## AHG1 Probable protein phosphatase 2C 75, Arabidopsis thaliana

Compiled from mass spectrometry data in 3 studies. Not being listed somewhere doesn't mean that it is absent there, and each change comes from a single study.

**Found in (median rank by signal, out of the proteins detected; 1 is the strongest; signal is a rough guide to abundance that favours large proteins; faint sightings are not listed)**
• seed  rank 1500 of 7800 (1 study)
• dry seed  rank 1300 of 2800 (1 study)

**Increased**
• seeds of Arabidopsis thaliana accession Cvi-0 vs seeds of Arabidopsis thaliana accession Col-0 | Cvi-0 vs Col-0, imbibed seeds, monosomal fraction | quantified only in Cvi IM mono (n=3)
• seeds of Arabidopsis thaliana accession Cvi-0 vs seeds of Arabidopsis thaliana accession Col-0 | Cvi-0 vs Col-0, imbibed seeds, polysomal fraction | quantified only in Cvi IM poly (n=3)

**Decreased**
• seeds of Arabidopsis thaliana accession Col-0 | imbibed (48 h) vs after-ripened seeds, monosomal fraction | quantified only in Col AR mono (n=3)
• seeds of Arabidopsis thaliana accession Col-0 | imbibed (48 h) vs freshly harvested seeds, polysomal fraction | quantified only in Col FH poly (n=3)
• seeds of Arabidopsis thaliana accession Cvi-0 | imbibed (48 h) vs after-ripened seeds, monosomal fraction | 2.7-fold (n=3)